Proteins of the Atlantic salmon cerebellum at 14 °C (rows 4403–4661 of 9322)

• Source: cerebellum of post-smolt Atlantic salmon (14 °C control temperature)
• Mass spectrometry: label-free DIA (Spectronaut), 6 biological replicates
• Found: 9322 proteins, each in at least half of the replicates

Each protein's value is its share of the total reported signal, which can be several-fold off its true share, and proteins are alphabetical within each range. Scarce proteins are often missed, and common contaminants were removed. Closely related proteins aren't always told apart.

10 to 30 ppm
abi1 (Abl interactor 1 isoform X1) [B5X297]; ARC1B (Actin-related protein 2/3 complex subunit) [C0HBR6]; bcas3 (Breast carcinoma-amplified sequence 3 isoform X1) [A0A1S3T002]; brsk1 (Serine/threonine-protein kinase BRSK1) [A0A1S3NFQ0]; cask (Peripheral plasma membrane protein CASK isoform X1) [A0A1S3NX39]; CBR4 (Carbonyl reductase 4) [B5X2Z8]; Cdk5rap3 (CDK5 regulatory subunit associated protein 3) [B3TDD3]; cisd1 (CDGSH iron-sulfur domain-containing protein 1) [A0A1S3NDH0]; cog3 (Conserved oligomeric Golgi complex subunit 3) [A0A1S3NWR3]; COMD5 (COMM domain-containing protein 5) [B5X6J0]; CPSF2 (Cleavage and polyadenylation specificity factor subunit 2) [B5X4U8]; cssa09h14orf159 (UPF0317 protein C14orf159 homolog, mitochondrial isoform X1) [A0A1S3SQE2]; DCXR (L-xylulose reductase) [B5X5V8]; dnajc9 (DnaJ homolog subfamily C member 9) [A0A1S3NEI6]; DOPD (D-dopachrome decarboxylase) [B5XDB2]; DSCR3 (Down syndrome critical region protein 3) [B5X5W3]; EI2BE (eIF-2B GDP-GTP exchange factor subunit epsilon) [C0H8R1]; eif3m (Eukaryotic translation initiation factor 3 subunit M) [B5DGK2]; elac2 (Zinc phosphodiesterase ELAC protein 2) [A0A1S3S3F4]; emc4 (ER membrane protein complex subunit 4) [B5XB24]; eny2-2 (Transcription and mRNA export factor ENY2-2) [B5XGH3]; exoc7 (Exocyst complex component 7) [A0A1S3SRL9]; exosc5 (Exosome complex component RRP46 isoform X1) [A0A1S3T335].
exosc9 (Exosome complex component RRP45) [A0A1S3QCK9]; fam96a (MIP18 family protein FAM96A) [A0A1S3KLC2]; FEL (Fish-egg lectin) [B5X7U2]; FKBP8 (peptidylprolyl isomerase) [B5X1L4]; FL2D (Pre-mRNA-splicing regulator WTAP) [B5X100]; galm (Aldose 1-epimerase) [A0A1S3SAW8]; gba2 (Non-lysosomal glucosylceramidase) [A0A1S3N887]; gpn1 (GPN-loop GTPase) [A0A1S3RAU2]; hcls1 (Hematopoietic cell-specific Lyn substrate 1 isoform X1) [A0A1S3SH19]; HEM2 (Delta-aminolevulinic acid dehydratase) [B5X889]; HEM6 (coproporphyrinogen oxidase) [B5X1V7]; ica69 (Islet cell autoantigen 1 isoform X2) [A0A1S3RV38]; IF1AX (Eukaryotic translation initiation factor 4C) [B5X6Q9]; ift74 (Intraflagellar transport protein 74 homolog isoform X1) [A0A1S3LV62]; l2hgdh (L-2-hydroxyglutarate dehydrogenase, mitochondrial) [A0A1S3RFQ6]; lamtor2 (Ragulator complex protein LAMTOR2) [B5X7X4]; LOC106560508 (Zinc finger protein 638-like) [A0A1S3KJQ3]; LOC106560773 (Sorting nexin-1-like isoform X1) [A0A1S3KLJ8]; LOC106560845 (UPF0183 protein C16orf70 homolog isoform X1) [A0A1S3KMY0]; LOC106560977 (DCC-interacting protein 13-beta-like) [A0A1S3KMW1]; LOC106561048 (MOB kinase activator 2-like isoform X1) [A0A1S3KNC6]; LOC106562238 (THAP domain-containing protein 11-like) [A0A1S3KUZ4]; LOC106562375 (Protein LSM14 homolog A-like isoform X1) [A0A1S3KVN2].
LOC106562435 (Unconventional myosin-Va-like) [A0A1S3KVT7]; LOC106562497 (Uncharacterized protein LOC106562497) [A0A1S3KX49]; LOC106562948 (Torsin) [A0A1S3KY18]; LOC106563104 (EH domain-binding protein 1-like) [A0A1S3KYN6]; LOC106563325 (Intracellular hyaluronan-binding protein 4-like isoform X1) [A0A1S3L015]; LOC106563477 (Adenylosuccinate synthetase) [A0A1S3L167]; LOC106563531 (Protein TSSC4) [A0A1S3L1J9]; LOC106563591 (Zinc finger Y-chromosomal protein 1-like) [A0A1S3L1F4]; LOC106563625 (Serine/threonine-protein phosphatase) [A0A1S3L211]; LOC106563684 (Ras-related protein Rab-39B-like) [A0A1S3L1X5]; LOC106563898 (Exocyst complex component 6-like) [A0A1S3L321]; LOC106564497 (Low-density lipoprotein receptor-like) [A0A1S3L6G9]; LOC106564665 (Neuronal-specific septin-3-like isoform X1) [A0A1S3L6C7]; LOC106564724 (protein kinase C) [A0A1S3L7N4]; LOC106564745 (Probable G-protein coupled receptor 179 isoform X1) [A0A1S3L6D0]; LOC106564805 (Oxysterol-binding protein) [A0A1S3L6V0]; LOC106564809 (Phosphofurin acidic cluster sorting protein 2-like isoform X1) [A0A1S3L6X6]; LOC106564872 (Sorting nexin-24-like isoform X1) [A0A1S3L796]; LOC106565064 (Charged multivesicular body protein 4b) [A0A1S3L9L1]; LOC106565466 (Low-density lipoprotein receptor-related protein 1-like isoform X1) [A0A1S3LB17]; LOC106566081 (Uncharacterized protein LOC106566081) [A0A1S3LFS7]; LOC106566610 (FYVE, RhoGEF and PH domain-containing protein 3-like isoform X1) [A0A1S3LH47]; LOC106566670 (Dedicator of cytokinesis protein 3-like isoform X1) [A0A1S3LHH5].
LOC106566673 (Dystroglycan 1) [A0A1S3LIP9]; LOC106567133 (45 kDa calcium-binding protein) [A0A1S3LKY0]; LOC106567246 (NMDA receptor synaptonuclear signaling and neuronal migration factor-like) [A0A1S3LLD0]; LOC106567268 (Neurofascin-like isoform X1) [A0A1S3LLI7]; LOC106567408 (Calcium/calmodulin-dependent protein kinase kinase 1-like isoform X1) [A0A1S3LM70]; LOC106567659 (Opioid-binding protein/cell adhesion molecule homolog) [A0A1S3LQ29]; LOC106567678 (PRKR-interacting protein 1 homolog) [A0A1S3LPC3]; LOC106568500 (Synaptobrevin homolog YKT6-like) [A0A1S3LTR5]; LOC106568831 (Pitrilysin metalloproteinase 1) [A0A1S3LWN9]; LOC106570366 (Glutathione S-transferase A-like) [A0A1S3M4U0]; LOC106570398 (Protein SCAI-like isoform X1) [A0A1S3M500]; LOC106570401 (non-specific protein-tyrosine kinase) [A0A1S3Q299]; LOC106570632 (CLIP-associating protein 1-like) [A0A1S3M5N3]; LOC106571124 (non-specific serine/threonine protein kinase) [A0A1S3M8K6]; LOC106571276 (Heterogeneous nuclear ribonucleoprotein Q-like isoform X1) [A0A1S3M9G1]; LOC106571612 (Glutaredoxin-related protein 5, mitochondrial-like) [A0A1S3MAX9]; LOC106571617 (FGFR1 oncogene partner-like isoform X1) [A0A1S3MB12]; LOC106571757 (A-kinase anchor protein 12-like) [A0A1S3MBV3]; LOC106571951 (SPRY domain-containing protein 4-like) [A0A1S3MCX1]; LOC106572092 (Inositol 1,4,5-trisphosphate receptor) [A0A1S3ME92]; LOC106572945 (Leucine-rich repeat-containing protein 16A-like) [A0A1S3MIV0]; LOC106573350 (CD44 antigen) [A0A1S3ML13]; LOC106573538 (Uncharacterized protein LOC106573538) [A0A1S3MLN9].
LOC106573748 (Collagen alpha-1(XII) chain-like isoform X1) [A0A1S3MP34]; LOC106574168 (WD repeat-containing protein 47-like isoform X1) [A0A1S3MQE8]; LOC106574335 (Amyloid-beta A4 protein) [A0A1S3MR20]; LOC106574436 (Oxysterol-binding protein) [A0A1S3MSP1]; LOC106574469 (Neutral cholesterol ester hydrolase 1-like) [A0A1S3MRN0]; LOC106574862 (Synapse-associated protein 1-like isoform X2) [A0A1S3MTM3]; LOC106574967 (Regucalcin) [B5XEE5]; LOC106575000 (General transcription factor IIF subunit 2) [C0HA63]; LOC106575862 (Uncharacterized protein LOC106575862) [A0A1S3MXZ1]; LOC106576213 (Voltage-dependent P/Q-type calcium channel subunit alpha-1A-like isoform X1) [A0A1S3N112]; LOC106576394 (Anoctamin) [A0A1S3N1W8]; LOC106576657 (ELKS/Rab6-interacting/CAST family member 1-like) [A0A1S3N1M2]; LOC106576812 (Transmembrane 9 superfamily member) [A0A1S3N325]; LOC106577062 (Ryanodine receptor 2-like) [A0A1S3N474]; LOC106577170 (Peptidyl-prolyl cis-trans isomerase) [A0A1S3N4Z8]; LOC106578562 (Syntaxin-12-like isoform X1) [A0A1S3NC54]; LOC106578659 (DnaJ homolog subfamily C member 13-like isoform X1) [A0A1S3ND54]; LOC106579407 (Uncharacterized protein si:ch211-180a12.2 isoform X1) [A0A1S3NH38]; LOC106579447 (N-alpha-acetyltransferase 50 isoform X1) [A0A1S3NHV6]; LOC106579644 (Serine/threonine-protein phosphatase 4 regulatory subunit 1-like isoform X1) [A0A1S3NJ56]; LOC106579743 (Double-stranded RNA-binding protein Staufen homolog 2-like) [A0A1S3NIV7]; LOC106579925 (Cationic amino acid transporter 4-like) [A0A1S3NK58]; LOC106580830 (Numb-like protein isoform X1) [A0A1S3NRA5].
LOC106580837 (Proteasome subunit alpha type) [A0A1S3NQV8]; LOC106581305 (Solute carrier family 25 member 36-A-like) [A0A1S3NTJ5]; LOC106581356 (Calcium-binding protein 39) [A0A1S3NUB3]; LOC106581974 (Lysosome-associated membrane glycoprotein 1-like) [A0A1S3NXE1]; LOC106582020 (Abscission/NoCut checkpoint regulator-like isoform X1) [A0A1S3NY47]; LOC106582031 (Inosine-uridine preferring nucleoside hydrolase-like isoform X1) [A0A1S3NXR5]; LOC106582244 (Leucine-rich repeat and calponin homology domain-containing protein 1-like isoform X1) [A0A1S3NYY6]; LOC106582320 (Gamma-aminobutyric acid type B receptor subunit 1-like isoform X1) [A0A1S3NZS0]; LOC106582498 (Nucleoporin NUP35) [A0A1S3P0I0]; LOC106582883 (Bcl-2-like protein 1) [A0A1S3P326]; LOC106582900 (Rho GTPase-activating protein 39-like isoform X1) [A0A1S3P2V7]; LOC106582908 (Death-inducer obliterator 1-like isoform X1) [A0A1S3P2Y7]; LOC106583137 (Liprin-alpha-4-like isoform X1) [A0A1S3P490]; LOC106583260 (Guanine nucleotide exchange factor MSS4-like) [A0A1S3P545]; LOC106583833 (Constitutive coactivator of PPAR-gamma-like protein 1 homolog isoform X3) [A0A1S3P8H4]; LOC106583906 (Serine/arginine repetitive matrix protein 2-like isoform X1) [A0A1S3P8Y1]; LOC106584151 (Prolactin regulatory element-binding protein-like isoform X2) [A0A1S3PA96]; LOC106584303 (Kininogen) [A0A1S3PBB7]; LOC106584716 (Ubiquitin-conjugating enzyme E2 Q2-like isoform X1) [A0A1S3PDG3]; LOC106585225 (3-oxoacyl-[acyl-carrier-protein] reductase FabG-like) [A0A1S3PGC3]; LOC106586238 (Obg-like ATPase 1) [A0A1S3PM57]; LOC106586468 (Phosphodiesterase) [A0A1S3PNT6]; LOC106586470 (Nck-associated protein 1 isoform X1) [A0A1S3PNR0].
LOC106586742 (Cytochrome c oxidase assembly factor 5) [A0A1S3PQ47]; LOC106586796 (60S ribosomal protein L8) [B5DGW7]; LOC106587016 (Glutamate receptor) [A0A1S3PRH9]; LOC106587676 (Talin-2-like) [A0A1S3PX09]; LOC106587731 (Homer protein homolog 2-like) [A0A1S3PVW0]; LOC106587751 (Tumor suppressor p53-binding protein 1-like) [A0A1S3PXC3]; LOC106587904 (Uncharacterized protein DR_0269) [A0A1S3PWG3]; LOC106588378 (Major histocompatibility complex class I-related gene protein-like isoform X1) [A0A1S3PYH8]; LOC106588642 (Transcription initiation factor TFIID subunit 5-like) [A0A1S3Q037]; LOC106588886 (Ras-related protein Rab-5A) [A0A1S3Q1W1]; LOC106589408 (DNA-directed RNA polymerase II subunit 1-like isoform X1) [A0A1S3Q4I9]; LOC106590393 (Armadillo repeat-containing protein 1) [A0A1S3QA71]; LOC106591642 (Fascin) [A0A1S3QEA4]; LOC106592130 (N-acyl-phosphatidylethanolamine-hydrolyzing phospholipase D-like isoform X1) [A0A1S3QFY7]; LOC106592347 (Protein SOGA3-like) [A0A1S3QGN4]; LOC106593256 (Huntingtin-like) [A0A1S3QJ92]; LOC106593433 (Protein NLRC3-like) [A0A1S3QJV2]; LOC106594347 (UDP-glucose 6-dehydrogenase-like) [A0A1S3QM99]; LOC106595564 (Voltage-dependent P/Q-type calcium channel subunit alpha-1A-like) [A0A1S3QRT1]; LOC106595827 (Elongation factor 2-like) [A0A1S3QRF1]; LOC106597747 (Voltage-dependent L-type calcium channel subunit alpha-1C-like) [A0A1S3QY44]; LOC106599337 (Disks large-associated protein 1-like isoform X1) [A0A1S3R1H5]; LOC106599880 (Synaptosomal-associated protein 47-like isoform X1) [A0A1S3R4P4].
LOC106599912 (Catenin alpha-1-like) [A0A1S3R303]; LOC106600641 (Sidoreflexin) [A0A1S3R702]; LOC106600755 (Serine/threonine-protein kinase TAO2-like isoform X1) [A0A1S3R6T1]; LOC106602091 (proteasome-associated protein ECM29 homolog) [A0A1S3RE36]; LOC106602204 (Zinc finger protein 638-like isoform X1) [A0A1S3REF6]; LOC106602222 (UPF0687 protein C20orf27 homolog) [A0A1S3RCX9]; LOC106602229 (Fatty-acid amide hydrolase 2-A-like isoform X1) [A0A1S3RED5]; LOC106602556 (Protocadherin Fat 1-like isoform X1) [A0A1S3RFS3]; LOC106602627 (Spectrin beta chain) [A0A1S3REW2]; LOC106602845 (Rap1 GTPase-activating protein 2-like isoform X1) [A0A1S3RG39]; LOC106602935 (calcium/calmodulin-dependent protein kinase) [A0A1S3RGJ7]; LOC106603323 (MICOS complex subunit) [A0A1S3RJ80]; LOC106603343 (Ras-related protein Rab-4) [A0A1S3RJC8]; LOC106603541 (Uncharacterized protein isoform X1) [A0A1S3RKP1]; LOC106603692 (non-specific serine/threonine protein kinase) [A0A1S3RLG1]; LOC106603776 (Ribosomal protein S6 kinase) [A0A1S3RNC5]; LOC106604359 (Bifunctional epoxide hydrolase 2-like) [A0A1S3RQ18]; LOC106604740 (Phospholipid-transporting ATPase) [A0A1S3RSA7]; LOC106604746 (Rho guanine nucleotide exchange factor 6-like isoform X1) [A0A1S3RSB9]; LOC106605063 (Microtubule-actin cross-linking factor 1, isoforms 1/2/3/5-like isoform X1) [A0A1S3RVD2]; LOC106605301 (Uncharacterized protein LOC106605301) [A0A1S3RWS8]; LOC106605806 (Cellular retinoic acid-binding protein 2-like) [A0A1S3RYB5]; LOC106606082 (Retinoic acid receptor RXR) [A0A1S3RZM0].
LOC106606425 (ethanolamine-phosphate cytidylyltransferase) [A0A1S3S0W3]; LOC106606575 (Baculoviral IAP repeat-containing protein 6-like isoform X1) [A0A1S3S2B1]; LOC106606975 (Na(+)/H(+) exchange regulatory cofactor NHE-RF) [A0A1S3S415]; LOC106606986 (Phosphoribosyl pyrophosphate synthase-associated protein 1 isoform X1) [A0A1S3S428]; LOC106607137 (GTPase IMAP family member 7-like) [A0A1S3S4E2]; LOC106607171 (Hsc70-interacting protein-like isoform X1) [A0A1S3S4L4]; LOC106607601 (Axin interactor, dorsalization-associated protein isoform X1) [A0A1S3S749]; LOC106608577 (Neurofilament medium polypeptide-like) [A0A1S3SCH9]; LOC106608586 (Metastasis-associated protein MTA2-like isoform X1) [A0A1S3SCL5]; LOC106608645 (Tripartite motif-containing protein 16-like isoform X1) [A0A1S3SCY0]; LOC106608759 (Diamine acetyltransferase 2-like) [A0A1S3SDD3]; LOC106608960 (Dynactin subunit 1) [A0A1S3SEB9]; LOC106609173 (DENN domain-containing protein 11) [A0A1S3SFL8]; LOC106609914 (Sorbin and SH3 domain-containing protein 2-like) [A0A1S3SJB5]; LOC106609939 (Protocadherin Fat 1-like isoform X1) [A0A1S3SJD6]; LOC106610238 (ELMO domain-containing protein 2-like) [A0A1S3SKR6]; LOC106610773 (Collagen alpha-1(XII) chain-like isoform X1) [A0A1S3SN90]; LOC106611634 (Nuclear cap-binding protein subunit 1-like isoform X1) [A0A1S3ST44]; LOC106611655 (Catenin delta-1-like) [A0A1S3STA1]; LOC106611680 (NADH dehydrogenase [ubiquinone] iron-sulfur protein 8, mitochondrial) [A0A1S3STE2]; LOC106611777 (Ras-related protein Rab-33B-like) [A0A1S3STZ5]; LOC106611888 (E3 ubiquitin protein ligase) [A0A1S3SUI4]; LOC106612082 (N-terminal kinase-like protein isoform X1) [A0A1S3SVM3].
LOC106612700 (Phospholipase D3-like) [A0A1S3SZ31]; LOC106612877 (Remodeling and spacing factor 1-like isoform X1) [A0A1S3T054]; LOC106613588 (Sphingosine 1-phosphate receptor 1) [A0A1S3T4F4]; lum (Lumican isoform X1) [A0A1S3N0Y4]; LYPA1 (palmitoyl-protein hydrolase) [B5XAH2]; MB211 (Mab-21-like 1) [B5X2Y2]; meaf6 (Chromatin modification-related protein MEAF6) [A0A1S3M435]; MEP50 (Methylosome protein 50) [B5X4D5]; mettl3 (N6-adenosine-methyltransferase 70 kDa subunit) [A0A1S3N926]; mrpl53 (39S ribosomal protein L53, mitochondrial) [A0A1S3M6A1]; mrpl9 (39S ribosomal protein L9, mitochondrial) [A0A1S3M3X4]; MRT4 (Ribosome assembly factor mrt4) [B5X9A8]; msto1 (Protein misato homolog 1) [A0A1S3M1E0]; nck2 (Cytoplasmic protein) [A0A1S3PRJ0]; nfyb (Nuclear transcription factor Y subunit beta) [A0A1S3PCM1]; nhlrc2 (NHL repeat-containing protein 2) [A0A1S3NBR5]; oplah (5-oxoprolinase) [A0A1S3NHW5]; osbpl8 (Oxysterol-binding protein) [A0A1S3SIN8]; pddc1 (Parkinson disease 7 domain-containing protein 1 isoform X1) [A0A1S3KSJ6]; PDLI4 (PDZ and LIM domain protein 4) [B5X0P9]; PEF1 (Peflin) [B5X1Y3]; PFD1 (Prefoldin subunit 1) [B5XEW9]; pgm1 (phosphoglucomutase (alpha-D-glucose-1,6-bisphosphate-dependent)) [B5DG72].
PIMT (Protein-L-isoaspartate O-methyltransferase) [B9EQH3]; PNPO (pyridoxal 5'-phosphate synthase) [B5X970]; ptrf (Polymerase I and transcript release factor) [A0A1S3NFH3]; PUR1 (Amidophosphoribosyltransferase) [C0HAG6]; r3hdm2 (R3H domain-containing protein 2 isoform X1) [A0A1S3P1M4]; rabgap1 (Rab GTPase-activating protein 1 isoform X1) [A0A1S3KRP1]; ralyl (RNA-binding Raly-like protein isoform X1) [A0A1S3QAK8]; RET1 (Proto-oncogene tyrosine-protein kinase receptor Ret) [B5XFK1]; RIFK (riboflavin kinase) [B5X4N0]; RL35A (60S ribosomal protein L35a) [C0H7D2]; rpl3l (60S ribosomal protein L3-like) [B5DGC3]; rrbp1 (Ribosome-binding protein 1 isoform X1) [A0A1S3L7Z5]; SAST (oleoyl-[acyl-carrier-protein] hydrolase) [B5XCQ8]; smarca4 (Transcription activator BRG1 isoform X1) [A0A1S3R976]; sorl1 (Sortilin-related receptor) [A0A1S3NRA8]; SPCS3 (Signal peptidase complex subunit 3) [B5X6E9]; srek1 (Splicing regulatory glutamine/lysine-rich protein 1 isoform X1) [A0A1S3LNT2]; stk39 (non-specific serine/threonine protein kinase) [A0A1S3NW08]; stxbp5l (Syntaxin-binding protein 5-like isoform X1) [A0A1S3NW50]; TXD12 (Thioredoxin domain-containing protein 12) [B9ELD9]; ubxn4 (UBX domain-containing protein 4 isoform X1) [A0A1S3P059]; ubxn6 (UBX domain-containing protein 6 isoform X1) [A0A1S3T5P6]; UEVLD (Ubiquitin-conjugating enzyme E2 variant 3) [B5X3I4].
UFSP2 (Ufm1-specific protease 2) [B9EMM1]; vamp7 (Vesicle-associated membrane protein 7) [A0A1S3RQ41]; WBP2 (WW domain-binding protein 2) [B5XCM5]; WRB (Guided entry of tail-anchored proteins factor 1) [B5X8J3]; ZMIZ2 (Zinc finger MIZ domain-containing protein 2) [C0HA05]; znf280d (Zinc finger protein 280D isoform X1) [A0A1S3KUT7].